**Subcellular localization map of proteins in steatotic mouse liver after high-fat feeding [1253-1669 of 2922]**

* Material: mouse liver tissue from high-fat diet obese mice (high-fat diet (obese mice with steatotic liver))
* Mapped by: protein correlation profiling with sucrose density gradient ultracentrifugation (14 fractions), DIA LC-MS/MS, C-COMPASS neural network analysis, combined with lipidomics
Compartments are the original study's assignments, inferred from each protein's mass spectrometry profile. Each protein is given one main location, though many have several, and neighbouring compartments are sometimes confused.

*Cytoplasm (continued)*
* Tatdn1 – Deoxyribonuclease TATDN1; annotated in UniProt as nucleus
* Tbc1d13 – TBC1 domain family member 13
* Tbc1d15 – TBC1 domain family member 15
* Tbc1d22a – TBC1 domain family member 22A
* Tbc1d23 – TBC1 domain family member 23
* Tbc1d24 – TBC1 domain family member 24
* Tbc1d2b – TBC1 domain family member 2B; annotated in UniProt as early endosome
* Tbc1d32 – Protein broad-minded
* Tbc1d5 – TBC1 domain family member 5
* Tbc1d7 – TBC1 domain family member 7
* Tbc1d9b – TBC1 domain family member 9B; annotated in UniProt as membrane
* Tbca – Tubulin-specific chaperone A
* Tbcb – Tubulin-folding cofactor B
* Tbcc – Tubulin-specific chaperone C
* Tbcd – Tubulin-specific chaperone D
* Tbcel – Tubulin-specific chaperone cofactor E-like protein
* Tcp1 – T-complex protein 1 subunit alpha
* Tcp11l2 – T-complex protein 11-like protein 2
* Tdo2 – Tryptophan 2,3-dioxygenase
* Tdrd7 – Tudor domain-containing protein 7
* Tdrp – Testis development-related protein
* Telo2 – Telomere length regulation protein TEL2 homolog
* Tfg – TFG protein
* Tfrc – Transferrin receptor protein 1; annotated in UniProt as cell membrane and melanosome
* Tgfbrap1 – Transforming growth factor-beta receptor-associated protein 1
* Tgm2 – Protein-glutamine gamma-glutamyltransferase 2
* Tgs1 – Trimethylguanosine synthase
* Tgtp2 – T-cell-specific guanine nucleotide triphosphate-binding protein 2
* Thnsl2 – Threonine synthase-like 2
* Thop1 – Thimet oligopeptidase
* Thrsp – Thyroid hormone-inducible hepatic protein
* Thtpa – Thiamine-triphosphatase
* Thumpd1 – THUMP domain-containing protein 1
* Thumpd3 – tRNA (guanine(6)-N(2))-methyltransferase THUMP3
* Tiam2 – Rho guanine nucleotide exchange factor TIAM2
* Tifa – TRAF-interacting protein with FHA domain-containing protein A
* Tigar – Fructose-2,6-bisphosphatase TIGAR
* Tiprl – TIP41-like protein
* Tkfc – Triokinase/FMN cyclase
* Tkt – Transketolase
* Tle5 – TLE family member 5; annotated in UniProt as nucleus
* Tln1 – Talin-1
* Tmem102 – Transmembrane protein 102; annotated in UniProt as cell membrane
* Tmem276 – Transmembrane protein 276; annotated in UniProt as membrane
* Tnfaip8l1 – Tumor necrosis factor alpha-induced protein 8-like protein 1
* Tnpo1 – Transportin-1
* Tnpo2 – Transportin-2
* Tnpo3 – Transportin-3
* Tns3 – Tensin-3; annotated in UniProt as cell junction and focal adhesion
* Tollip – Toll interacting protein
* Tom1 – Target of Myb1 membrane trafficking protein
* Tom1l1 – TOM1-like protein 1
* Tom1l2 – TOM1-like protein 2
* Tomm34 – Mitochondrial import receptor subunit TOM34
* Tpd52l1 – Tumor protein D53
* Tpi1 – Triosephosphate isomerase
* Tprkb – EKC/KEOPS complex subunit Tprkb
* Traf2 – TNF receptor-associated factor 2
* Traf6 – TNF receptor-associated factor 6
* Trappc1 – Trafficking protein particle complex subunit 1; annotated in UniProt as Golgi and endoplasmic reticulum
* Trappc12 – Trafficking protein particle complex subunit 12; annotated in UniProt as endoplasmic reticulum and nucleus
* Trappc2b – Trafficking protein particle complex 2B
* Trappc2l – Trafficking protein particle complex subunit 2-like protein
* Trappc3 – Trafficking protein particle complex subunit 3; annotated in UniProt as Golgi and endoplasmic reticulum
* Trappc4 – Trafficking protein particle complex subunit 4; annotated in UniProt as postsynaptic cell membrane and Golgi
* Trappc5 – Trafficking protein particle complex subunit 5; annotated in UniProt as Golgi and endoplasmic reticulum
* Trappc6b – Trafficking protein particle complex subunit 6B; annotated in UniProt as Golgi and endoplasmic reticulum
* Trappc8 – Trafficking protein particle complex 8
* Trim47 – E3 ubiquitin-protein ligase TRIM47
* Trim65 – E3 ubiquitin-protein ligase TRIM65
* Trip4 – Activating signal cointegrator 1
* Trip6 – Thyroid receptor-interacting protein 6
* Trit1 – tRNA dimethylallyltransferase
* Trmt112 – Multifunctional methyltransferase subunit TRM112-like protein
* Trmt5 – tRNA (guanine(37)-N(1))-methyltransferase
* Trmt61a – tRNA (adenine(58)-N(1))-methyltransferase catalytic subunit TRMT61A; annotated in UniProt as nucleus
* Trnt1 – CCA tRNA nucleotidyltransferase 1, mitochondrial
* Trp53rkb – non-specific serine/threonine protein kinase
* Trpc4ap – Short transient receptor potential channel 4-associated protein
* Trub1 – Pseudouridylate synthase TRUB1
* Tsc1 – Hamartin
* Tsc2 – Tuberin
* Tsg101 – Tumor susceptibility gene 101 protein
* Tsn – Translin
* Tsnax – Translin-associated protein X
* Tssc4 – U5 small nuclear ribonucleoprotein TSSC4
* Ttc27 – Tetratricopeptide repeat protein 27
* Ttc36 – Tetratricopeptide repeat protein 36
* Ttc9c – Tetratricopeptide repeat protein 9C
* Tti1 – TELO2-interacting protein 1 homolog
* Ttl – Tubulin--tyrosine ligase
* Ttll12 – Tubulin--tyrosine ligase-like protein 12
* Ttpa – Alpha-tocopherol transfer protein
* Ttpal – Alpha-tocopherol transfer protein-like
* Tuba1a – Tubulin alpha-1A chain
* Tuba1c – Tubulin alpha-1C chain
* Tuba4a – Tubulin alpha chain
* Tubb2a – Tubulin beta-2A chain
* Tubb4b – Tubulin beta-4B chain
* Tubb5 – Tubulin beta-5 chain
* Tubb6 – Tubulin beta-6 chain
* Tubgcp2 – Gamma-tubulin complex component 2
* Tut1 – Speckle targeted PIP5K1A-regulated poly(A) polymerase; annotated in UniProt as nucleus and nucleolus
* Twf1 – Twinfilin-1
* Txn – Thioredoxin
* Txndc17 – Thioredoxin domain-containing protein 17
* Txndc9 – Thioredoxin domain-containing protein 9
* Txnip – Thioredoxin-interacting protein
* Txnl1 – Thioredoxin-like protein 1
* Txnrd1 – Thioredoxin reductase 1, cytoplasmic
* Tymp – Thymidine phosphorylase
* Uap1 – UDP-N-acetylhexosamine pyrophosphorylase
* Uap1l1 – UDP-N-acetylhexosamine pyrophosphorylase-like protein 1
* Uba1 – Ubiquitin-like modifier-activating enzyme 1
* Uba3 – NEDD8-activating enzyme E1 catalytic subunit
* Uba5 – Ubiquitin-like modifier-activating enzyme 5
* Uba7 – Ubiquitin-like modifier-activating enzyme 7
* Ubac1 – Ubiquitin-associated domain-containing protein 1
* Ube2d3 – E2 ubiquitin-conjugating enzyme
* Ube2g1 – Ubiquitin-conjugating enzyme E2 G1
* Ube2k – Ubiquitin-conjugating enzyme E2 K
* Ube2l3 – Ubiquitin-conjugating enzyme E2 L3
* Ube2l6 – Ubiquitin/ISG15-conjugating enzyme E2 L6
* Ube2m – NEDD8-conjugating enzyme Ubc12
* Ube2n – Ubiquitin-conjugating enzyme E2 N
* Ube2o – (E3-independent) E2 ubiquitin-conjugating enzyme UBE2O
* Ube2q1 – Ubiquitin-conjugating enzyme E2 Q1
* Ube2r2 – Ubiquitin-conjugating enzyme E2 R2
* Ube2v2 – Ubiquitin-conjugating enzyme E2 variant 2
* Ube2z – Ubiquitin-conjugating enzyme E2 Z
* Ube3a – Ubiquitin-protein ligase E3A
* Ube3c – Ubiquitin-protein ligase E3C
* Ubfd1 – Ubiquitin domain-containing protein UBFD1
* Ubl4a – Ubiquitin-like protein 4A
* Ublcp1 – Ubiquitin-like domain-containing CTD phosphatase 1; annotated in UniProt as nucleus
* Ubox5 – RING finger protein 37; annotated in UniProt as nucleus
* Ubqln1 – Ubiquilin-1
* Ubr1 – E3 ubiquitin-protein ligase UBR1
* Ubr2 – E3 ubiquitin-protein ligase UBR2; annotated in UniProt as nucleus and chromosome
* Ubxn1 – UBX domain-containing protein 1
* Ubxn2a – UBX domain-containing protein 2A
* Ubxn6 – UBX domain-containing protein 6
* Uchl3 – Ubiquitin carboxyl-terminal hydrolase isozyme L3
* Uchl5 – Ubiquitin carboxyl-terminal hydrolase isozyme L5
* Uckl1 – Uridine-cytidine kinase-like 1
* Uevld – Ubiquitin-conjugating enzyme E2 variant 3
* Ufd1 – Ubiquitin recognition factor in ER-associated degradation protein 1
* Ugdh – UDP-glucose 6-dehydrogenase
* Ugp2 – UTP--glucose-1-phosphate uridylyltransferase
* Ulk1 – Serine/threonine-protein kinase ULK1
* Ulk2 – Serine/threonine-protein kinase ULK2
* Ulk3 – Serine/threonine-protein kinase ULK3
* Umps – Uridine 5'-monophosphate synthase
* Unc119b – Protein unc-119 homolog B; annotated in UniProt as cell projection and cilium
* Unc45a – Protein unc-45 homolog A
* Upb1 – Beta-ureidopropionase
* Upp1 – Uridine phosphorylase 1
* Urad – 2-oxo-4-hydroxy-4-carboxy-5-ureidoimidazoline decarboxylase; annotated in UniProt as peroxisome
* Urah – 5-hydroxyisourate hydrolase
* Urgcp – Up-regulator of cell proliferation
* Uroc1 – Urocanate hydratase
* Urod – Uroporphyrinogen decarboxylase
* Uros – Uroporphyrinogen-III synthase
* Uso1 – General vesicular transport factor p115
* Usp14 – Ubiquitin carboxyl-terminal hydrolase 14
* Usp15 – Ubiquitin carboxyl-terminal hydrolase 15
* Usp19 – Ubiquitin carboxyl-terminal hydrolase 19; annotated in UniProt as endoplasmic reticulum
* Usp25 – Ubiquitin carboxyl-terminal hydrolase 25
* Usp28 – Ubiquitin carboxyl-terminal hydrolase 28; annotated in UniProt as nucleus and nucleoplasm
* Usp38 – Ubiquitin carboxyl-terminal hydrolase 38
* Usp4 – Ubiquitin carboxyl-terminal hydrolase
* Usp40 – Ubiquitin carboxyl-terminal hydrolase 40
* Usp47 – Ubiquitin carboxyl-terminal hydrolase 47
* Usp5 – Ubiquitin carboxyl-terminal hydrolase 5
* Usp9x – Ubiquitin carboxyl-terminal hydrolase 9X
* Utp18 – U3 small nucleolar RNA-associated protein 18 homolog; annotated in UniProt as nucleus and nucleolus
* Uvrag – UV radiation resistance-associated protein
* Vars1 – Valine--tRNA ligase
* Vasp – Vasodilator-stimulated phosphoprotein
* Vav2 – Guanine nucleotide exchange factor VAV2
* Vbp1 – Prefoldin subunit 3
* Vcl – Vinculin
* Vcp – Transitional endoplasmic reticulum ATPase
* Vcpip1 – Deubiquitinating protein VCPIP1
* Vps25 – Vacuolar protein-sorting-associated protein 25
* Vps28 – Vacuolar protein sorting-associated protein 28 homolog; annotated in UniProt as cell membrane and late endosome membrane
* Vps33b – Vacuolar protein sorting-associated protein 33B
* Vps36 – Vacuolar protein-sorting-associated protein 36
* Vps37a – Vacuolar protein sorting-associated protein 37A; annotated in UniProt as late endosome membrane and nucleus
* Vps4a – Vacuolar protein sorting-associated protein 4A
* Vps4b – Vacuolar protein sorting-associated protein 4B; annotated in UniProt as late endosome membrane
* Vps51 – Vacuolar protein sorting-associated protein 51 homolog; annotated in UniProt as Golgi and recycling endosome
* Vwa5a – von Willebrand factor A domain-containing protein 5A
* Wars1 – Tryptophan--tRNA ligase, cytoplasmic
* Wasl – Actin nucleation-promoting factor WASL
* Wbp2 – WW domain-binding protein 2
* Wdr1 – WD repeat-containing protein 1
* Wdr13 – WD repeat-containing protein 13; annotated in UniProt as nucleus
* Wdr45 – WD repeat domain phosphoinositide-interacting protein 4
* Wdr6 – tRNA (34-2'-O)-methyltransferase regulator WDR6
* Wdr73 – Integrator complex assembly factor WDR73
* Wdr77 – Methylosome protein WDR77
* Wdr91 – WD repeat-containing protein 91; annotated in UniProt as early endosome membrane and late endosome membrane
* Wipi1 – WD repeat domain phosphoinositide-interacting protein 1
* Wnk1 – Serine/threonine-protein kinase WNK1
* Xdh – Xanthine dehydrogenase/oxidase
* Xpnpep1 – Xaa-Pro aminopeptidase 1
* Xpo1 – Exportin-1
* Xpo4 – Exportin-4
* Xpo5 – Exportin-5
* Xpo6 – Exportin-6
* Xpo7 – Exportin-7
* Xpot – Exportin-T
* Xrcc5 – X-ray repair cross-complementing protein 5; annotated in UniProt as nucleus and nucleolus
* Xylb – Xylulose kinase
* Yap1 – Transcriptional coactivator YAP1
* Ykt6 – Synaptobrevin homolog YKT6
* Yod1 – Ubiquitin thioesterase OTU1
* Yrdc – Threonylcarbamoyl-AMP synthase
* Ywhab – 14-3-3 protein beta/alpha
* Ywhae – 14-3-3 protein epsilon
* Ywhag – 14-3-3 protein gamma
* Ywhah – 14-3-3 protein eta
* Ywhaz – 14-3-3 protein zeta/delta
* Zap70 – Zeta-chain (TCR) associated protein kinase
* Zbtb16 – Zinc finger and BTB domain containing 16
* Zer1 – Protein zer-1 homolog
* Zfand2b – Zinc finger, AN1 type domain 2B
* Zfand6 – AN1-type zinc finger protein 6
* Zfp36l1 – mRNA decay activator protein ZFP36L1
* Zfp36l2 – mRNA decay activator protein ZFP36L2
* Zfp729b – AA987161 protein
* Zfp869 – Zinc finger protein 869
* Zfp874b – Regulator of sex-limitation candidate 16
* Zfyve1 – Zinc finger FYVE domain-containing protein 1; annotated in UniProt as Golgi and endoplasmic reticulum
* Zmiz2 – Zinc finger MIZ domain-containing protein 2; annotated in UniProt as nucleus
* Znf330 – Zinc finger protein 330; annotated in UniProt as nucleus and nucleolus
* Zng1 – Zinc-regulated GTPase metalloprotein activator 1; annotated in UniProt as nucleus
* Znrf2 – E3 ubiquitin-protein ligase ZNRF2
* Zswim7 – Zinc finger SWIM domain-containing protein 7; annotated in UniProt as nucleus
* Zswim8 – Zinc finger SWIM domain-containing protein 8
* Zyg11b – Protein zyg-11 homolog B
* Zyx – Zyxin

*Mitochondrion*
* 2310009B15Rik – RIKEN cDNA 2310009B15 gene
* Aadat – Kynurenine/alpha-aminoadipate aminotransferase, mitochondrial
* Aass – Alpha-aminoadipic semialdehyde synthase, mitochondrial
* Abat – 4-aminobutyrate aminotransferase, mitochondrial
* Abcb10 – ATP-binding cassette sub-family B member 10, mitochondrial
* Abcb7 – Iron-sulfur clusters transporter ABCB7, mitochondrial
* Abcb8 – Mitochondrial potassium channel ATP-binding subunit
* Abhd10 – Palmitoyl-protein thioesterase ABHD10, mitochondrial
* Abhd11 – sn-1-specific diacylglycerol lipase ABHD11
* Abhd18 – Protein ABHD18; annotated in UniProt as secreted
* Ablim3 – Actin-binding LIM protein 3; annotated in UniProt as cytoplasm
* Acaa2 – 3-ketoacyl-CoA thiolase, mitochondrial
* Acad10 – Acyl-CoA dehydrogenase family member 10
* Acad9 – Complex I assembly factor ACAD9, mitochondrial
* Acadl – Long-chain specific acyl-CoA dehydrogenase, mitochondrial
* Acadm – Medium-chain specific acyl-CoA dehydrogenase, mitochondrial
* Acads – Short-chain specific acyl-CoA dehydrogenase, mitochondrial
* Acadsb – Short/branched chain specific acyl-CoA dehydrogenase, mitochondrial
* Acadvl – Very long-chain specific acyl-CoA dehydrogenase, mitochondrial
* Acat1 – Acetyl-CoA acetyltransferase, mitochondrial
* Aco2 – Aconitate hydratase, mitochondrial
* Acot13 – Acyl-coenzyme A thioesterase 13
* Acot2 – Acyl-coenzyme A thioesterase 2, mitochondrial
* Acot9 – Acyl-coenzyme A thioesterase 9, mitochondrial
* Acp6 – Lysophosphatidic acid phosphatase type 6
* Acsf2 – Medium-chain acyl-CoA ligase ACSF2, mitochondrial
* Acsf3 – Malonate--CoA ligase ACSF3, mitochondrial
* Acsm1 – Acyl-coenzyme A synthetase ACSM1, mitochondrial
* Acsm3 – Acyl-coenzyme A synthetase ACSM3, mitochondrial
* Acsm5 – Acyl-coenzyme A synthetase ACSM5, mitochondrial
* Acss3 – Acyl-CoA synthetase short-chain family member 3, mitochondrial
* Adck2 – Uncharacterized aarF domain-containing protein kinase 2
* Adhfe1 – Hydroxyacid-oxoacid transhydrogenase, mitochondrial
* Afg1l – AFG1-like ATPase
* Afg3l1 – Mitochondrial inner membrane m-AAA protease component AFG3L1
* Afg3l2 – Mitochondrial inner membrane m-AAA protease component AFG3L2
* Agk – Acylglycerol kinase, mitochondrial
* Ak3 – GTP:AMP phosphotransferase AK3, mitochondrial
* Ak4 – Adenylate kinase 4, mitochondrial
* Alas1 – 5-aminolevulinate synthase, non-specific, mitochondrial
* Aldh1b1 – Aldehyde dehydrogenase X, mitochondrial
* Aldh4a1 – Delta-1-pyrroline-5-carboxylate dehydrogenase, mitochondrial
* Aldh5a1 – Succinate-semialdehyde dehydrogenase, mitochondrial
* Aldh6a1 – Methylmalonate-semialdehyde/malonate-semialdehyde dehydrogenase [acylating], mitochondrial
* Alpl – Alkaline phosphatase, tissue-nonspecific isozyme
* Amt – Aminomethyltransferase, mitochondrial
* Angel2 – Protein angel homolog 2
* Apoo – MICOS complex subunit Mic26
* Apool – MICOS complex subunit Mic27
* Armc10 – Armadillo repeat-containing protein 10
* Arsk – Arylsulfatase K; annotated in UniProt as secreted and lysosome
* Atad1 – Outer mitochondrial transmembrane helix translocase
* Atad3a – ATPase family AAA domain-containing protein 3A
* Atp5f1a – ATP synthase F(1) complex subunit alpha, mitochondrial
* Atp5f1b – ATP synthase F(1) complex catalytic subunit beta, mitochondrial
* Atp5f1c – ATP synthase subunit gamma
* Atp5f1d – ATP synthase F(1) complex subunit delta, mitochondrial
* Atp5f1e – ATP synthase F(1) complex subunit epsilon, mitochondrial
* Atp5mc2 – ATP synthase membrane subunit c locus 2
* Atp5me – ATP synthase F(0) complex subunit e, mitochondrial
* Atp5mg – ATP synthase F(0) complex subunit g, mitochondrial
* Atp5mj – ATP synthase F(0) complex subunit j, mitochondrial
* Atp5mk – ATP synthase F(0) complex subunit k, mitochondrial
* Atp5pb – ATP synthase peripheral stalk subunit b, mitochondrial
* Atp5pd – ATP synthase peripheral stalk subunit d, mitochondrial
* Atp5pf – ATP synthase peripheral stalk subunit F6, mitochondrial
* Atp5po – ATP synthase peripheral stalk subunit OSCP, mitochondrial
* Atpaf2 – ATP synthase mitochondrial F1 complex assembly factor 2
* Auh – Methylglutaconyl-CoA hydratase, mitochondrial
* Bak1 – Bcl-2 homologous antagonist/killer
* Bckdha – 2-oxoisovalerate dehydrogenase subunit alpha, mitochondrial
* Bckdhb – 2-oxoisovalerate dehydrogenase subunit beta, mitochondrial
* Bckdk – Branched-chain alpha-ketoacid dehydrogenase kinase
* Bcl2l13 – Bcl-2-like protein 13
* Bco2 – Carotenoid-cleaving dioxygenase, mitochondrial
* Bcs1l – Mitochondrial chaperone BCS1
* Bdh1 – D-beta-hydroxybutyrate dehydrogenase, mitochondrial
* Bnip3 – BCL2/adenovirus E1B 19 kDa protein-interacting protein 3
* Bnip3l – BCL2/adenovirus E1B 19 kDa protein-interacting protein 3-like
* Bphl – Serine hydrolase BPHL
* C1qb – Complement C1q subcomponent subunit B; annotated in UniProt as secreted and cell surface
* C1qbp – Complement component 1 Q subcomponent-binding protein, mitochondrial
* Ca5a – Carbonic anhydrase 5A, mitochondrial
* Card19 – Caspase recruitment domain-containing protein 19
* Cbr4 – 3-oxoacyl-[acyl-carrier-protein] reductase
* Ccdc51 – Mitochondrial potassium channel
* Ccdc90b – Coiled-coil domain-containing protein 90B, mitochondrial
* Cebpzos – Protein CEBPZOS
* Chchd10 – Coiled-coil-helix-coiled-coil-helix domain containing 10
* Chchd3 – MICOS complex subunit Mic19
* Chdh – Choline dehydrogenase, mitochondrial
* Cisd1 – CDGSH iron-sulfur domain-containing protein 1
* Clpp – ATP-dependent Clp protease proteolytic subunit, mitochondrial
* Clpx – ATP-dependent clpX-like chaperone, mitochondrial
* Clybl – Citramalyl-CoA lyase, mitochondrial
* Cmc2 – COX assembly mitochondrial protein 2 homolog
* Coa3 – Cytochrome c oxidase assembly factor 3 homolog, mitochondrial
* Coa7 – Cytochrome c oxidase assembly factor 7
* Coq10b – Coenzyme Q-binding protein COQ10 homolog B, mitochondrial
* Coq3 – Ubiquinone biosynthesis O-methyltransferase, mitochondrial
* Coq5 – 2-methoxy-6-polyprenyl-1,4-benzoquinol methylase, mitochondrial
* Coq6 – Ubiquinone biosynthesis monooxygenase COQ6, mitochondrial
* Coq7 – NADPH-dependent 3-demethoxyubiquinone 3-hydroxylase, mitochondrial
* Coq8a – Atypical kinase COQ8A, mitochondrial
* Coq9 – Ubiquinone biosynthesis protein COQ9, mitochondrial
* Cox14 – Cytochrome c oxidase assembly protein COX14
* Cox15 – Heme A synthase COX15
* Cox16 – Cytochrome c oxidase assembly protein COX16 homolog, mitochondrial
* Cox20 – Cytochrome c oxidase assembly protein COX20, mitochondrial
* Cox4i1 – Cytochrome c oxidase subunit 4 isoform 1, mitochondrial
* Cox5a – Cytochrome c oxidase subunit 5A, mitochondrial
* Cox5b – Cytochrome c oxidase subunit 5B, mitochondrial
* Cox6a1 – Cytochrome c oxidase subunit 6A1, mitochondrial
* Cox6b1 – Cytochrome c oxidase subunit 6B1
* Cox6c – Cytochrome c oxidase subunit 6C
* Cox7a2 – Cytochrome c oxidase subunit 7A2, mitochondrial
* Cox7b – Cytochrome c oxidase subunit 7B, mitochondrial
* Cox7c – Cytochrome c oxidase subunit 7C, mitochondrial
* Cpox – Oxygen-dependent coproporphyrinogen-III oxidase, mitochondrial
* Cps1 – Carbamoyl-phosphate synthase [ammonia], mitochondrial
* Cpt1a – Carnitine O-palmitoyltransferase 1, liver isoform
* Cpt2 – Carnitine O-palmitoyltransferase 2, mitochondrial
* Cryzl2 – Quinone oxidoreductase-like protein 2
* Cs – Citrate synthase, mitochondrial
* Csl – Citrate synthase
* Cyc1 – Cytochrome c1, heme protein, mitochondrial
* Cycs – Cytochrome c, somatic
* Cyp27a1 – Sterol 26-hydroxylase, mitochondrial
* Dars2 – Aspartate--tRNA ligase, mitochondrial
* Dbt – Lipoamide acyltransferase component of branched-chain alpha-keto acid dehydrogenase complex, mitochondrial
* Ddx28 – Probable ATP-dependent RNA helicase DDX28
* Decr1 – 2,4-dienoyl-CoA reductase [(3E)-enoyl-CoA-producing], mitochondrial
* Dguok – Deoxyguanosine kinase, mitochondrial
* Dhodh – Dihydroorotate dehydrogenase (quinone), mitochondrial
* Diablo – Diablo IAP-binding mitochondrial protein
* Dlat – Dihydrolipoyllysine-residue acetyltransferase component of pyruvate dehydrogenase complex, mitochondrial
* Dld – Dihydrolipoyl dehydrogenase, mitochondrial
* Dlst – Dihydrolipoyllysine-residue succinyltransferase component of 2-oxoglutarate dehydrogenase complex, mitochondrial
* Dmac1 – Distal membrane-arm assembly complex protein 1
* Dmac2l – ATP synthase subunit s, mitochondrial
* Dmgdh – Dimethylglycine dehydrogenase, mitochondrial
* Dnaja3 – DnaJ homolog subfamily A member 3, mitochondrial
* Dnajc11 – DnaJ homolog subfamily C member 11
* Dock2 – Dedicator of cyto-kinesis 2
* Ears2 – Nondiscriminating glutamyl-tRNA synthetase EARS2, mitochondrial
* Ech1 – Delta(3,5)-Delta(2,4)-dienoyl-CoA isomerase, mitochondrial
* Echdc2 – Enoyl-CoA hydratase domain-containing protein 2, mitochondrial
* Echdc3 – Enoyl-CoA hydratase domain-containing protein 3, mitochondrial
* Echs1 – Enoyl-CoA hydratase, mitochondrial
* Eci1 – Enoyl-CoA delta isomerase 1, mitochondrial
* Eci2 – Enoyl-CoA delta isomerase 2
* Ecsit – Evolutionarily conserved signaling intermediate in Toll pathway, mitochondrial
* Eif1a – Eukaryotic translation initiation factor 1A; annotated in UniProt as cytoplasm
* Eml6 – Echinoderm microtubule-associated protein-like 6; annotated in UniProt as cytoplasm and cytoskeleton
* Endog – Endonuclease G, mitochondrial
* Epdr1 – Mammalian ependymin-related protein 1; annotated in UniProt as lysosome and secreted
* Etfa – Electron transfer flavoprotein subunit alpha, mitochondrial
* Etfb – Electron transfer flavoprotein subunit beta
* Etfdh – Electron transfer flavoprotein-ubiquinone oxidoreductase, mitochondrial
* Ethe1 – Persulfide dioxygenase ETHE1, mitochondrial
* Fahd1 – Oxaloacetate tautomerase FAHD1, mitochondrial
* Fahd2a – Oxaloacetate tautomerase Fahd2a, mitochondrial
* Fam162a – Protein FAM162A
* Fam210a – Protein FAM210A
* Fam210b – Protein FAM210B, mitochondrial
* Fars2 – Phenylalanine--tRNA ligase, mitochondrial
* Fastkd2 – FAST kinase domain-containing protein 2, mitochondrial
* Fastkd5 – FAST kinase domain-containing protein 5, mitochondrial
* Fcer1g – High affinity immunoglobulin epsilon receptor subunit gamma; annotated in UniProt as cell membrane
* Fdx1 – Adrenodoxin, mitochondrial
* Fdx2 – Ferredoxin-2, mitochondrial
* Fdxr – NADPH:adrenodoxin oxidoreductase, mitochondrial
* Fech – Ferrochelatase, mitochondrial
* Fmc1 – Protein FMC1 homolog